Escherichia coli hycG (Formate hydrogenlyase subunit 7)

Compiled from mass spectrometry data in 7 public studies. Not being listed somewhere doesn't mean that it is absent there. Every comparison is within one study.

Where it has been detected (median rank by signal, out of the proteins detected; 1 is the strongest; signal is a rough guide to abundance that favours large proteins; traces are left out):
cultured cells: no. 1100 of 2000 (6 studies, 640 to 1800)
biofilm: no. 1500 of 2300 (1 study)

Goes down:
human serum vs RPMI medium, 2 h, in Escherichia coli clinical strain MS14384 cells: 2.6-fold (n=6)
human serum vs RPMI medium, 2 h, in Escherichia coli clinical strain MS14387 cells: 2.4-fold (n=6)
fur deletion vs wild type, anaerobic growth, in uropathogenic Escherichia coli CFT073 cells grown in MOPS glucose minimal medium: 22-fold (n=3)
fur ryhB double deletion vs wild type, anaerobic growth, in uropathogenic Escherichia coli CFT073 cells grown in MOPS glucose minimal medium: 6.5-fold (n=3)
nitroxoline-resistant mutant M10 vs wild type, in Escherichia coli ATCC 25922 grown to early stationary phase in Mueller-Hinton broth: 4.4-fold (n=4)
corramycin (0.125x MIC) vs DMSO, in Escherichia coli ATCC 25922 cells grown in LB to early stationary phase: 1.9-fold (n=4)